## Pseudomonas aeruginosa histidine kinase (amgS)

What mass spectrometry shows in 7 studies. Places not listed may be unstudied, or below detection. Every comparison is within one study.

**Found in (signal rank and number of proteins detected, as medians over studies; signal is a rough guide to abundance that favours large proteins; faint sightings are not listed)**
- cultured cells (Pseudomonas aeruginosa with Pseudomonas phage WCHPA-P1) [no. 1200 of 3400 (1 study)]
- cultured cells (Pseudomonas aeruginosa with Pseudomonas phage phiKZ) [no. 1600 of 3300 (1 study)]
- cultured cells [no. 1700 of 3500 (6 studies, 1200 to 2500)]